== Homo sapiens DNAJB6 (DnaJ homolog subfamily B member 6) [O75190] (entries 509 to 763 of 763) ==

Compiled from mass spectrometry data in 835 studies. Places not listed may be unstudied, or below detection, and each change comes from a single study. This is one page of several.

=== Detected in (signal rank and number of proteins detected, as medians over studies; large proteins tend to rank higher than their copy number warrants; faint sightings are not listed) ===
- U-87 MG cells	#4600 of 7900 (2 studies, 3600 to 5600)
- KYSE-270 cells	#4700 of 8300 (1 study)
- peripheral blood leukemia cells	#4000 of 5800 (1 study)
- SW1463 cells	#4900 of 8600 (1 study)
- fibroblasts (Homo sapiens with Human betaherpesvirus 5)	#4400 of 6900 (1 study)
- liver	#4600 of 7500 (2 studies, 4500 to 4700)
- ovarian clear cell carcinoma cells	#4200 of 6100 (1 study)
- enteroids	#4300 of 6300 (1 study)
- pancreas	#4300 of 6200 (1 study)
- placenta barrier model	#4700 of 7000 (1 study)
- GSC456 glioblastoma stem cells	#4700 of 7000 (1 study)
- BE(2)-C cells	#4900 of 7400 (1 study)
- VCaP cells	#4800 of 7100 (1 study)
- OPM-2 cells	#5100 of 8100 (1 study)
- valve interstitial cells	#5200 of 7600 (1 study)
- TT cells	#5400 of 8100 (1 study)

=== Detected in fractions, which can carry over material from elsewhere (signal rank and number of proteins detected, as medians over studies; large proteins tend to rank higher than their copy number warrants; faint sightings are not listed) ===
- virions (Zaire ebolavirus with Homo sapiens)	#360 of 3300 (1 study)
- H1299 cells, nuclear inclusions	#420 of 3300 (1 study)
- K562 cells, lysosomal insoluble fraction	#500 of 3600 (1 study)
- brain white matter, myelin	#710 of 4600 (1 study)
- HEK293T cells, lysosomes	#590 of 2600 (1 study)
- HEK293 cells, polysome fractions 11-20	#560 of 2300 (1 study)
- rhabdomyosarcoma cells, membranes	#800 of 4500 (1 study)
- HEK293 cells, polysome fractions 9-10	#670 of 2900 (1 study)
- myoblasts, membranes	#700 of 3000 (1 study)
- KE-37 cells, centrosomes	#710 of 3000 (1 study)
- naive pluripotent stem cells, chromatin	#980 of 5600 (1 study)
- fetal cortex cerebroids, soluble ECM fraction	#720 of 2800 (1 study)
- brain, sarkosyl-insoluble fraction	#690 of 2500 (1 study)
- K562 cells, lysosomes	#930 of 3700 (1 study)
- cerebral cortex, synaptoneurosomes	#1300 of 5400 (1 study)
- IMR-90 cells, insoluble fraction	#1500 of 7300 (1 study)
- iPSC-derived cardiac fibroblast matrix, decellularized extracellular matrix	#1500 of 5700 (1 study)
- SW480 cells, culture medium	#1400 of 5100 (1 study)

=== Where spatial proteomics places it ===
- nucleus	MRC-5 cells, fibroblasts, SGBS preadipocytes

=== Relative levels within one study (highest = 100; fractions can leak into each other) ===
- HCC1569 cells 100, HCC70 cells 48, BT-549 cells 44, HCC1954 cells 41, down to HCC1187 cells 30
- HCC2157 cells 100, MDA-MB-231 cells 71, HCC1937 cells 66, BT-549 cells 57, down to MDA-MB-453 cells 41
- induced pluripotent stem cells 100, embryoid bodies 60, foreskin fibroblasts 54
- induced pluripotent stem cells 100, RKO cells 64, HT-29 cells 25
- embryonic stem cells 100, embryoid bodies 69, foreskin fibroblasts 55
- embryonic stem cells 100, foreskin fibroblasts 57, embryoid bodies 52
- SEM cells cell surface 100, BEL-1 cells cell surface 87, KOPN-8 cells cell surface 38, SUP-B15 cells cell surface 33, down to EBV B lymphoblastoid cells cell surface 12
- RS4;11 cells 100, MM6 cells 74, Mono-Mac-6 cells 71, PLB-985 cells 65, down to SKM-1 cells 18
- SK-MEL-3 cells 100, SK-MEL-1 cells 73, G-361 cells 48, A375 cells 47, down to RPMI-7951 cells 34
- Kasumi-2 cells 100, REH cells 96, MOLT-4 cells 93, SEM cells 68, down to COG-LL-332h cells 17
- induced pluripotent stem cells 100, iPSC-derived endothelial cells 45, HUVEC 34
- PH5CH hepatocytes 100, SNU-182 cells 98, HuH-6 cells 67, HLF cells 62, down to HepG2 cells 27
- SK-MEL-2 cells 100, MCF7 cells 57, NCI-H1975 cells 49, BLM cells 48, down to LPS141 cells 26
- PANC-1 cells 100, SW1990 cells 72, Panc 10.05 cells 49, HPAC cells 38, down to AsPC-1 cells 21
- PH5CH-LTm cells 100, PH5CH cells 96, PH5CM-LTb1 cells 95, SNU-182 cells 95, down to HepG2 cells 26
- GIN31 cells 100, GIN8 cells 80, astrocytes 62, GIN28 cells 36
- KURAMOCHI cells 100, ES-2 cells 91, CaOV3 cells 87, OVSAHO cells 62, down to SK-OV-3 cells 24
- MOLM-16 cells 100, K562 cells 60, NOMO-1 cells 19
- MDA-MB-231 cells 100, BT-549 cells 37, MCF10A cells 24
- fractions of HEK293T cells: REEP5-positive ER membrane vesicles 100, microsomes 60, whole 40
- fractions of MDA-MB-231 cells: small extracellular vesicles 100, blebbisomes 100, motile vesicles 60, large extracellular vesicles 38

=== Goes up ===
- 22Rv1 prostate cancer cells vs benign RWPE-1 cells, both in MEM [human 22Rv1 prostate cancer cells vs human RWPE-1 benign prostate epithelial cells]: 2.4× (n=3)
- dBET6-resistant vs parental [human A1847 ovarian cancer cells]: 1.8× (n=4)
- thalidomide-degrader-resistant vs parental [human A1847 ovarian cancer cells]: 1.8× (n=4)
- gemcitabine (20 nM, 24 h) vs untreated [human A375 melanoma cells]: 1.6× (n=3)
- vemurafenib (24 h) vs untreated [human A375 melanoma cells]: 1.9× (n=3)
- NS1 G184R vs NS1 G184 virus (S103/I106 background) [human A549 cells]: 2× (n=6)
- NS1 G184R vs NS1 G184 virus (F103/M106 background) [human A549 cells]: 4.4× (n=6)
- NS1 G184R vs NS1 G184 virus (dsRNA-binding mutant, F103/M106 background) [human A549 cells]: 5.5× (n=6)
- term vs second trimester gestation [extracellular vesicles isolated from human amniotic fluid]: 3.4× (n=6)
- EBV infection (2 days) vs uninfected [primary B cells isolated from human peripheral blood and cultured]: 1.7× (n=3)
- BT-549 triple-negative breast cancer cells vs non-tumorigenic MCF-10A cells [human BT-549 breast cancer cells vs human MCF-10A breast epithelial cells]: 1.6× (n=9)
- TNFa-mix vs untreated [human Caco-2 cells]: quantified only in TNFa-mix (n=6)
- covalent PIN1 inhibitor CL41 vs DMSO [cultured human cells]: 1.5× (n=2)
- 60 days of differentiation vs undifferentiated stem cells [human neocortex-derived neuroepithelial stem cell cultures]: 1.8× (n=3)
- 90 days of differentiation vs undifferentiated stem cells [human neocortex-derived neuroepithelial stem cell cultures]: 1.6× (n=3)
- 120 days of differentiation vs undifferentiated stem cells [human neocortex-derived neuroepithelial stem cell cultures]: 1.7× (n=2)
- neoplastic parenchyma vs histologically healthy acinar parenchyma [microdissected parenchymal regions of pancreas from pancreatic ductal adenocarcinoma patients]: 3.9× (n=9)
- 5 µM FRB44 vs untreated [patient-derived GNS166 glioma stem cells cultured as adherent neural stem cell cultures]: 1.6× (n=4)
- BRG1 knockout after 8 months vs early time point [human HCT116 colorectal cancer cells]: 1.4× (n=2)
- auxin-induced UPF1 depletion (24 h) vs DMSO [human HCT116 cells with auxin-inducible degron-tagged UPF1]: 1.5× (n=4)
- heat shock vs control [crude chromatin fraction of human HEK293 cells]: 3.2× (n=3)
- heat shock followed by recovery vs control [crude chromatin fraction of human HEK293 cells]: 3.5× (n=3)
- Httex1 72Q vs Httex1 16Q [urea-soluble insoluble fraction of human HEK293 cells transfected with huntingtin exon 1 constructs]: 140× (n=3)
- AAV5 triple transfection (72 h) vs mock transfection [human FreeStyle 293-F (HEK293) suspension cells]: 3.4× (n=3)
- hypoxia (1% O2, 1 week) vs normoxia (21% O2) [human HEK293 wild-type cells]: 1.5× (n=3)
- MLN4924 (2 µM, 24 h) vs DMSO [human HEK293T cells]: 1.5× (n=3)
- chronic heat stress 39 °C for 1 day vs 37 °C, wild type [human HEK293T cells]: 1.7× (n=3)
- MG132 vs DMSO in cysteine-free medium [human HEK293T cells]: 1.8× (n=4)
- MG132 (from 2 h after infection) vs no MG132, in vaccinia virus infection at 12 h [human HFFF-TERT fibroblasts]: 2× (n=3)
- elesclomol with CuCl2 vs vehicle (DMSO) [human HT-1080 fibrosarcoma cells]: 1.9× (n=3)
- PSTK knockout vs wild type, both treated with BSO [human HT-1080 cells]: 2.3× (n=5)
- DMAG-17 (3 days) vs untreated [proliferative early-passage human IMR90 lung fibroblasts]: 1.7× (n=3)
- iPSC 201B7 vs parental dermal fibroblasts [human induced pluripotent stem cells 201B7 vs human dermal fibroblasts HDF1388 in culture]: 2.8× (n=3)
- pro-fibrotic conditions (no bFGF, higher seeding density) vs control (bFGF) [decellularized extracellular matrix deposited by iPSC-derived cardiac fibroblasts]: 2.4× (n=3)
- passage 0 vs day 17 of differentiation [human induced pluripotent stem cells differentiated into keratinocytes in culture]: 1.8× (n=5)
- LPS (6 h) vs unstimulated [human iPSC-derived macrophages (KOLF2 line) differentiated in culture]: 1.7× (n=3)
- chronic BRAF-inhibitor resistant vs parental, both DMSO-treated [human K029A melanoma cells]: 1.5× (n=3)
- differentiation day 1 (24 h) vs proliferating myoblasts (day -1) [immortalized human KM155C25 skeletal muscle satellite cells]: 1.5× (n=3)
- differentiation day 3 (72 h) vs proliferating myoblasts (day -1) [immortalized human KM155C25 skeletal muscle satellite cells]: 1.7× (n=3)
- differentiation day 4 (96 h) vs proliferating myoblasts (day -1) [immortalized human KM155C25 skeletal muscle satellite cells]: 1.9× (n=3)
- hepatocellular carcinoma tumor vs adjacent non-tumorous liver [immune cell-depleted cell pellets (tumor, hepatocyte and stromal cells) from liver tissue of patients with hepatocellular carcinoma]: 1.7× (n=29)
- severe alcohol-related hepatitis vs alcohol-related cirrhosis [RIPA-insoluble protein fraction of human liver tissue]: 2.3× (n=11)
- TGF-β1 (10 days) vs untreated [human MCF10A cells]: 1.5× (n=2)
- MDA-MB-231 triple-negative breast cancer cells vs non-tumorigenic MCF-10A cells [human MDA-MB-231 breast cancer cells vs human MCF-10A breast epithelial cells]: 4.2× (n=9)
- CPYPP (10 µM, 24 h) vs untreated [human MDA-MB-435 cells]: 2.8× (n=2)
- IGF1 supplementation vs none, day 3 of differentiation [primary human myotubes differentiated in culture from skeletal muscle myoblasts in serum-free medium]: 2.9× (n=4)
- IGF1 supplementation vs none, day 5 of differentiation [primary human myotubes differentiated in culture from skeletal muscle myoblasts in serum-free medium]: 1.8× (n=4)
- day 10 vs day 1 of differentiation, with IGF1 [primary human myotubes differentiated in culture from skeletal muscle myoblasts in serum-free medium]: 3.9× (n=4)
- 3 nM carfilzomib (16 h) vs DMSO [human OPM2 multiple myeloma cells]: 1.4× (n=3)
- pancreatic ductal adenocarcinoma vs normal [formalin-fixed paraffin-embedded pancreas tissue from people]: 1.6× (n=9)
- PC3 prostate cancer cells vs benign RWPE-1 cells, both in MEM [human PC3 prostate cancer cells vs human RWPE-1 benign prostate epithelial cells]: 3× (n=3)
- palbociclib alone (enlarged) vs palbociclib plus Torin1 for 6 days [human RPE1 cells arrested in G1 with palbociclib]: 1.3× (n=3)
- VZV infection (22 h) vs uninfected [human SK-N-BE2 neuroblastoma cells]: 1.5× (n=4)
- 500 nM decitabine vs untreated [human SKOV3-IP1 ovarian cancer cells]: 1.9× (n=3)
- Semliki Forest virus infection vs mock [human THP-1 cells]: 1.6× (n=4)

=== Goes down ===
- PR8 virus with NS1 F103/M106 infection vs mock [human A549 cells]: 2.1× (n=6)
- SARS-CoV-2 infection (24 h) vs uninfected [human A549-ACE2 cells]: 1.5× (n=2)
- adipogenic differentiation (14 days) vs undifferentiated [human bone marrow-derived mesenchymal stromal cells expanded in culture]: quantified only in MSC (n=5)
- prototypic OROV BeAn infection vs mock [brain organoids derived from human induced pluripotent stem cells]: 1.6× (n=3)
- day 43 vs day 0 of differentiation [human cerebral organoids derived from stem cells]: 1.7× (n=4)
- day 70 vs day 0 of differentiation [human cerebral organoids derived from stem cells]: 1.5× (n=4)
- day 120 vs day 0 of differentiation [human cerebral organoids derived from stem cells]: 1.8× (n=4)
- FBL knockdown vs scrambled control, 96 h [cultured human cells]: 1.4× (n=3)
- 14 days of differentiation (PBS) vs undifferentiated [human neural stem cells differentiated in culture for 14 days vs human neural stem cells in culture]: 1.6× (n=3)
- embryoid bodies vs iPSCs [embryoid bodies differentiated from human hi12 iPSCs vs human hi12 induced pluripotent stem cells]: 1.6× (n=3)
- embryoid body differentiation vs undifferentiated stem cells [embryoid bodies differentiated from human H9 embryonic stem cells vs human H9 embryonic stem cells]: 1.4× (n=3)
- embryoid body differentiation vs undifferentiated stem cells [embryoid bodies differentiated from human HS980 embryonic stem cells vs human HS980 embryonic stem cells]: 1.9× (n=3)
- STIL vs FOXJ1-negative epithelium [laser-microdissected epithelial cells from human fallopian tube lesions and high-grade serous carcinoma]: 1.5× (n=8)
- invasive carcinoma vs FOXJ1-negative epithelium [laser-microdissected epithelial cells from human fallopian tube lesions and high-grade serous carcinoma]: 1.6× (n=6)
- HSV-1 RF (3 h) vs mock [cytoplasmic fraction of primary human foreskin fibroblasts]: 1.5× (n=3)
- YRDC knockdown vs control knockdown, both in high threonine medium [human GSC456 glioblastoma stem cells]: 1.5× (n=4)
- cycloheximide (100 µg/ml, 24 h) vs DMSO [human HEK293 cells]: 1.3× (n=3)
- CC-885 (1 µM, 24 h) vs DMSO [human HEK293 cells]: 1.3× (n=3)
- TSPAN2 overexpression vs CD63 overexpression [extracellular vesicles from human HEK-293T cells]: 2.3× (n=3)
- diclofenac plus interleukin-6 vs interleukin-6 alone [human HepG2 hepatoma cells]: 1.5× (n=3)
- diclofenac vs DMSO vehicle [human HepG2 hepatoma cells]: 1.5× (n=3)
- vaccinia virus 18 h vs 18 h mock [human HFFF-TERT fibroblasts]: 1.4× (n=3)
- day 7 vs day 0 of differentiation [human imBMEP-A immortalized bone marrow erythroid progenitor cells]: 2.5× (n=8)
- Inflachromene (5 days) vs untreated [proliferative early-passage human IMR90 lung fibroblasts]: 1.7× (n=3)
- induced hepatocytes vs iPSCs, both control [induced hepatocytes differentiated from human iPSCs in culture vs human induced pluripotent stem cells]: 7.8× (n=5)
- day 1 vs day 0 of neuronal differentiation [H9 human embryonic stem cells differentiating into induced neurons by NGN2 induction]: 2.6× (n=2)
- day 2 vs day 0 of neuronal differentiation [H9 human embryonic stem cells differentiating into induced neurons by NGN2 induction]: 3.9× (n=2)
- day 4 vs day 0 of neuronal differentiation [H9 human embryonic stem cells differentiating into induced neurons by NGN2 induction]: 4.4× (n=2)
- day 6 vs day 0 of neuronal differentiation [H9 human embryonic stem cells differentiating into induced neurons by NGN2 induction]: 4.1× (n=2); this study has 3 more such comparisons
- 9 days of differentiation vs undifferentiated iPSCs [human iPSC-derived NGN2-induced glial-free excitatory neurons (igNeurons) differentiated from iPSCs]: 4.1× (n=3)
- day 40 neurons vs undifferentiated iPSCs [human iPSC-derived NGN2-induced glial-free excitatory neurons (igNeurons) differentiated from iPSCs]: 3.2× (n=3)
- day 7 of neuronal induction vs undifferentiated iPSCs [human iPSC-derived cells carrying doxycycline-inducible NGN2, cultured feeder-free]: 3.3× (n=3)
- day 14 of neuronal induction vs undifferentiated iPSCs [human iPSC-derived cells carrying doxycycline-inducible NGN2, cultured feeder-free]: 3.7× (n=3)
- iPSC-derived endothelial cells (day 21) vs undifferentiated iPSCs [human iPSC-derived endothelial cells vs human induced pluripotent stem cells]: 1.9× (n=3)
- day 17 of differentiation vs day 0 [human induced pluripotent stem cells differentiated into keratinocytes in culture]: 3.1× (n=5)
- day 3 of neuronal differentiation vs undifferentiated iPSCs [human KOLF2.1J iPSCs differentiated into neurons in culture]: 2.5× (n=5)
- day 7 of neuronal differentiation vs undifferentiated iPSCs [human KOLF2.1J iPSCs differentiated into neurons in culture]: quantified only in day 0 (n=5)
- day 10 of neuronal differentiation vs undifferentiated iPSCs [human KOLF2.1J iPSCs differentiated into neurons in culture]: quantified only in day 0 (n=5)
- day 14 of neuronal differentiation vs undifferentiated iPSCs [human KOLF2.1J iPSCs differentiated into neurons in culture]: quantified only in day 0 (n=5); this study has 2 more such comparisons
- day 3 vs day 0 of doxycycline-induced NGN3 differentiation [human NGN3-inducible iPSC-derived neurons (NGN3m line) differentiated in culture]: 1.9× (n=3)
- day 5 vs day 0 of doxycycline-induced NGN3 differentiation [human NGN3-inducible iPSC-derived neurons (NGN3m line) differentiated in culture]: 2× (n=3)
- day 9 of differentiation vs day 0 iPSCs [human Ff-I01 iPSCs differentiated into hepatocyte-like cells in 2D culture]: 1.5× (n=3)
- day 11 of differentiation vs day 0 iPSCs [human Ff-I01 iPSCs differentiated into hepatocyte-like cells in 2D culture]: 2.1× (n=3)
- day 13 of differentiation vs day 0 iPSCs [human Ff-I01 iPSCs differentiated into hepatocyte-like cells in 2D culture]: 3.9× (n=3)
- day 17 of differentiation vs day 0 iPSCs [human Ff-I01 iPSCs differentiated into hepatocyte-like cells in 2D culture]: 4.3× (n=2)
- day 21 of differentiation vs day 0 iPSCs [human Ff-I01 iPSCs differentiated into hepatocyte-like cells in 2D culture]: 3.2× (n=3)
- MALAT1 knockdown vs negative control [human LM3 hepatocellular carcinoma cells]: 1.6× (n=3)
- compound T (48 h) vs DMSO [human LNCaP cells]: 2.7× (n=3)
- long-term estrogen-deprived (LTED) vs parental, both serum-starved and unstimulated [human MCF7 breast cancer cells]: 1.6× (n=3)
- tamoxifen-resistant (TAMR) vs parental, both serum-starved and unstimulated [human MCF7 breast cancer cells]: 1.5× (n=3)
- long-term estrogen deprivation vs parental regular medium [human MCF7 breast cancer cells]: 1.7× (n=3)
- palbociclib (7 days) vs DMSO, in serum-containing medium [human MDA-MB-231 breast cancer cells]: 1.7× (n=2)
- palbociclib (7 days) vs DMSO, serum-free medium for the last 24 h [human MDA-MB-231 breast cancer cells]: 1.3× (n=3)
- day 21 neural stem cells vs day 0 iPSCs [3D neural stem cell spheroids derived from human SBAD2 iPSCs by neural induction vs human SBAD2 induced pluripotent stem cells]: quantified only in hiPSC D0 (n=5)
- BCL2 inhibitor (72 h) vs DMSO [human high-grade serous ovarian cancer cells]: 1.7× (n=3)
- MEK inhibitor (72 h) vs DMSO [human high-grade serous ovarian cancer cells]: 1.7× (n=3)
- acinar cell carcinoma vs normal [formalin-fixed paraffin-embedded pancreas tissue from people]: quantified only in normal (n=9)
- pancreatoblastoma vs normal [formalin-fixed paraffin-embedded pancreas tissue from people]: quantified only in normal (n=9)
- day 59 duct-like organoids vs day 13 pancreatic progenitors [pancreatic cells differentiated in vitro from human embryonic stem cell line HUES8]: 1.5× (n=3)
- 5 uM brequinar (7 days) vs DMSO [human PaTu-8902 pancreatic cancer cells]: 1.8× (n=3)
- 500 nM brequinar (24 h) vs DMSO [human PaTu-8988T pancreatic cancer cells]: 1.4× (n=3)
- 5 uM brequinar (24 h) vs DMSO [human PaTu-8988T pancreatic cancer cells]: 2.1× (n=3)
- compound T (48 h) vs DMSO [human PC3 cells]: 2.4× (n=3)
- doxycycline-induced EWSR1-FLI1 knockdown vs untreated [human RD-ES Ewing sarcoma cells with doxycycline-inducible EWSR1-FLI1 shRNA]: 1.8× (n=3)
- day 3 vs day 0 of neuronal induction, 2D culture [human ReNcell neural stem cells differentiated into neurons]: 1.9× (n=2)
- day 18 vs day 0 of neuronal induction, 3D culture [human ReNcell neural stem cells differentiated into neurons]: 1.6× (n=2)
- 7 days after wounding vs 1 day after wounding [full-thickness skin biopsies from leg wounds of healthy older adults]: 1.4× (n=14)
- SW620 vs SW480 cells [human SW620 colorectal adenocarcinoma cells vs human SW480 colorectal adenocarcinoma cells]: 1.3× (n=3)
- MVA infection (12 h) vs mock-infected (12 h) [PMA-differentiated human THP-1 macrophages]: 1.6× (n=2)
- MVA infection with cytosine arabinoside (12 h) vs mock-infected (12 h) [PMA-differentiated human THP-1 macrophages]: 1.6× (n=2)
- 2% DMSO vs N2B27 medium without DMSO [human naive pluripotent stem cells differentiated in 2D culture toward trophectoderm]: 2.6×
- DON vs untreated [human U1 promonocytic cells latently infected with HIV-1]: 1.3× (n=3)
- DON plus prostratin vs untreated [human U1 promonocytic cells latently infected with HIV-1]: 1.3× (n=3)
- DON vs untreated [human U937 promonocytic cells]: 1.8× (n=3)
- DON plus prostratin vs untreated [human U937 promonocytic cells]: 1.9× (n=3)

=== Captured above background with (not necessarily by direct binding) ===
- FLAG-PLIN5 pull-down vs FLAG-β-Gal pull-down [anti-FLAG pull-downs from human AC16 cardiomyocytes]: 2.6× (n=3)
- 3xFLAG-AMBRA1 pull-down vs 3xFLAG alone [anti-FLAG pull-downs from human BT-12 atypical teratoid rhabdoid tumor cells]: quantified only in BT12 AMBRA1 (n=5)
- RP11-433J24.5 microprotein pull-down vs FLAG control [anti-FLAG pull-downs from human cells expressing FLAG-tagged constructs]: 2.6× (n=3)
- GRA35-HA pull-down vs untagged control pull-down [anti-HA pull-downs from human foreskin fibroblasts infected with Toxoplasma gondii]: 3.6× (n=4)
- anti-FLAG (FLAG-TCF7L1) pull-down vs IgG control [chromatin immunoprecipitates from doxycycline-induced human H9-TCF7L1 embryonic stem cells]: 11× (n=3)
- Kir2.1 Δ314-315 mutant BioID vs transmembrane control BioID [BirA*-FLAG bait BioID streptavidin pull-downs from human Flp-In T-REx 293 cells]: 3.5× (n=3)
- wild-type iRhom2-3xHA pull-down vs GFP control [anti-HA immunoprecipitates from human HEK293 cells stably expressing GFP or HA-tagged mouse iRhom2]: 6.6× (n=3)
- GFP-FIP200 pull-down vs GFP alone, EBSS starvation for 2 h [GFP-Trap pull-downs from doxycycline-induced human Flp-In T-REx 293 cells]: 2.3× (n=3)
- APEX2-ULK1 vs APEX2 alone, both with FIP200 siRNA [APEX2 proximity-labelling streptavidin pull-downs from human HEK293 Flp-In T-REx cells]: 2.4× (n=3)
- GFP-MGF360-21R pull-down vs GFP alone [anti-GFP pull-downs from human HEK293 cells infected with ASFV]: quantified only in MGF360-21R (n=3)
- MAGOH-Δ37 pull-down vs anti-FLAG control [anti-FLAG pull-downs from human HEK-293 cells]: quantified only in MAGOH-Δ37 (n=3)
- Halo-SAP25 1-200 pull-down vs Halo alone [Halo-tag affinity purifications from transiently transfected human 293T cells]: quantified only in SAP25 1-200 (n=2)
- Halo-SAP25 del110-119 pull-down vs Halo alone [Halo-tag affinity purifications from transiently transfected human 293T cells]: quantified only in SAP25 del110-119 (n=3)
- mature ISG15 bait vs eDHFR bait, both with interferon-α for 24 h [anti-FLAG Virotrap particle pull-downs from human HEK293T cells]: 6× (n=4)
- non-conjugatable ISG15 bait vs eDHFR bait, both with interferon-α for 24 h [anti-FLAG Virotrap particle pull-downs from human HEK293T cells]: 5.1× (n=4)
- ISG15 precursor bait vs eDHFR bait, both with interferon-α for 24 h [anti-FLAG Virotrap particle pull-downs from human HEK293T cells]: 5× (n=4)
- ubiquitin pull-down vs empty beads [Strep-Tactin pull-downs from human HEK293T cell lysate]: quantified only in ubiquitin (n=3)
- Strep-tagged ubiquitin pull-down vs empty beads [Strep-Tactin pull-downs from human HEK293T whole cell extract]: quantified only in Ub wild type (n=3)
- APEX2-HspB2 with equimolar HspB3 vs APEX2-NLS control [streptavidin pull-downs of biotinylated proteins from human HEK293T cells]: 5.5× (n=2)
- PXN N-terminal proteoform pull-down vs eDHFR control [Virotrap particle anti-FLAG pull-downs from human HEK293T cells]: 3.6× (n=3)
- EGFP-SEPT6 with RID-CA pull-down vs empty vector control [anti-EGFP pull-downs from human HEK293T cells]: quantified only in SEPT6 + RID-CA (n=3)
- FLAG-SpCas9 wild type pull-down vs FLAG empty vector [anti-FLAG pull-downs from human HEK293T cells]: quantified only in Cas9 WT (n=3)
- FLAG-SpCas9 EAAE mutant pull-down vs FLAG empty vector [anti-FLAG pull-downs from human HEK293T cells]: quantified only in Cas9 EAAE (n=2)
- Flag-p62 pull-down vs empty vector pull-down [anti-Flag pull-downs from human HEK293T cells]: 12× (n=3)
- AKAP2 pull-down vs empty vector pull-down [Strep-Tactin pull-downs from human HEK293T cells]: 2.8× (n=3)
- HBc-HA pull-down vs empty vector control pull-down [anti-HA pull-downs from human HepG2-NTCP cells transfected with empty vector or HA-tagged hepatitis B virus core protein]: quantified only in HBc-HA (n=3)
- GFP-LSD1 pull-down vs control pull-down [anti-GFP pull-downs from nuclear extracts of human K562 cells]: 3× (n=3)
- BioID2-NRBP1 pull-down vs BioID2 alone [streptavidin pull-downs of biotinylated proteins from human MDA-MB-231 cells expressing myc-BioID2, grown with biotin]: 3× (n=3)
- SPRTN E112A pull-down vs control pull-down, both with etoposide [anti-FLAG pull-downs from human MDA-MB-231 cells]: 2.6× (n=3)
- Menin-GFP pull-down vs control agarose beads, untreated cells [nuclear extract pull-downs from human MV4-11 cells expressing doxycycline-induced Menin-GFP]: quantified only in Menin-GFP (n=3)
- Menin-GFP pull-down vs control agarose beads, VTP-50469 treated cells [nuclear extract pull-downs from human MV4-11 cells expressing doxycycline-induced Menin-GFP]: quantified only in VTP Menin-GFP (n=3)
- GFP-WDR34 full-length pull-down vs GFP alone [anti-GFP pull-downs from human hTERT-RPE1 WDR34-knockout cells stably expressing GFP-tagged proteins]: 2.5× (n=2)
- RNF4-TULIP2 pull-down vs RNF4-TULIP2-ΔGG pull-down [Ni-NTA pull-downs of RNF4-TULIP2 constructs from human U2OS cells]: quantified only in RNF4-TULIP2 (n=2)
- GFP-FAM111A wild type with doxycycline vs no doxycycline [GFP-Trap pull-downs from human U2OS cells with doxycycline-inducible GFP-FAM111 constructs]: 3.2× (n=3)
- TurboID-Δ133p53α pull-down vs TurboID alone [streptavidin pull-downs from human U2OS Flp-In T-REx cells expressing TurboID fusions, induced with tetracycline for 24 h]: 2.5× (n=3)

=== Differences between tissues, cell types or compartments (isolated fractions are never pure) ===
- cortical plate vs ventricular zone [microdissected layers of human developing neocortex]: 2.7× higher (n=4, technical repeats)
- embryonic stem cells vs foreskin fibroblasts [Homo sapiens]: quantified only in hESCs (n=3)
- FOXJ1-positive vs FOXJ1-negative epithelium [laser-microdissected epithelial cells from human fallopian tube lesions and high-grade serous carcinoma]: 2.8× higher (n=25)
- fibroblasts vs iPSCs [Homo sapiens]: 1.7× lower (n=3)
- foreskin fibroblasts vs H9 embryonic stem cells [Homo sapiens]: 1.8× lower (n=3)
- foreskin fibroblasts vs HS980 embryonic stem cells [Homo sapiens]: 1.7× lower (n=3)
- nuclear vs cytoplasmic fraction, mock-infected [Homo sapiens foreskin fibroblasts]: 1.6× higher (n=3)
- nuclear fraction vs cytoplasmic fraction [Homo sapiens HEK293F cells]: 1.7× higher (n=4)
- microsomes vs cell lysate [human HEK293T cells expressing cleavable epitope-tagged REEP5]: 1.4× higher (n=3)
- microsomes vs cell lysate [human HEK293T cells expressing cleavable epitope-tagged SEC61b]: 1.5× higher (n=3)
- HepG2 cells vs PH5CH hepatocytes [Homo sapiens]: 3.6× lower (n=3)
- HT-29 cells vs iPSCs [Homo sapiens]: 4× lower (n=3)
- HUVECs vs iPSCs [Homo sapiens]: 2.8× lower (n=3)
- hiPS cells vs HEK293 cells, both carrying inducible KRAB-dCas9 [Homo sapiens]: 5.7× higher (n=3)
- KURAMOCHI vs OVSAHO cells [Homo sapiens]: 1.6× higher (n=6)
- KURAMOCHI vs NIHOVCAR3 cells [Homo sapiens]: 2.4× higher (n=6)
- MoVes vs small EVs [extracellular vesicles from human MDA-MB-231 breast cancer cells]: 1.6× lower (n=3)
- hSYN1::dTomato+ neurons vs SOX2::EGFP+ progenitors at day 40 [Homo sapiens]: 1.7× higher (n=3)
- hSYN1::dTomato+ neurons vs SOX2::EGFP+ progenitors at day 60 [Homo sapiens]: 1.4× higher (n=3)
- RKO cells vs iPSCs [Homo sapiens]: 1.6× lower (n=3)
- RS4;11 B-ALL cells vs EBV B lymphoblastoid cells [Homo sapiens cell surface]: 2× higher (n=3)
- skull vs vertebra [Homo sapiens]: 1.7× higher (n=15)

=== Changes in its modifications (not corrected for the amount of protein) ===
- S15 phosphorylation (O75190): vvDD-IL2 vaccinia virus infection vs mock [human PANC-1 pancreatic carcinoma cells]: 1.4× lower (n=4)
- S277 phosphorylation (O75190): 10% serum (10 min) vs untreated [human cardiac myocytes (HCM) in culture]: 1.6× lower (n=4)
- S277 phosphorylation (O75190): advanced heart failure vs non-failing control [left ventricle myocardium of adult humans]: 2× lower (n=8)
- S277 phosphorylation (O75190): monkeypox virus infection (12 h) vs mock [human foreskin fibroblast HFF-1 cells]: 2.8× higher (n=5)
- S277 phosphorylation (O75190): cisplatin for 24 h vs untreated, V5 control cells [human OVCAR5 ovarian cancer cells]: 3.1× higher (n=4)
- S277 phosphorylation (O75190): USP7 inhibitor (2 h) vs untreated [human retinal pigment epithelial cells]: 1.4× lower (n=3)
- S277 phosphorylation (O75190): USP7 inhibitor (4 h) vs untreated [human retinal pigment epithelial cells]: 1.4× lower (n=2)
- S277 phosphorylation (O75190): 2 µM rosiglitazone vs solvent control [differentiated human SGBS adipocytes at day 12]: 1.5× higher (n=4)
- S277 phosphorylation (O75190): 4 days vs 0 min of differentiation [human pluripotent stem cells differentiating into cerebral organoids]: 1.4× lower (n=4)
- S277 phosphorylation (O75190): 8 days vs 0 min of differentiation [human pluripotent stem cells differentiating into cerebral organoids]: 1.6× lower (n=4)
- S277 phosphorylation (O75190): LB-100 (4 µM, 12 h) vs untreated [human SW-480 colorectal adenocarcinoma cells]: 1.6× lower (n=4)
- S85 phosphorylation (O75190): copanlisib plus subasumstat (24 h) vs vehicle control (24 h) [human pancreatic ductal adenocarcinoma cells]: 1.7× higher (n=3)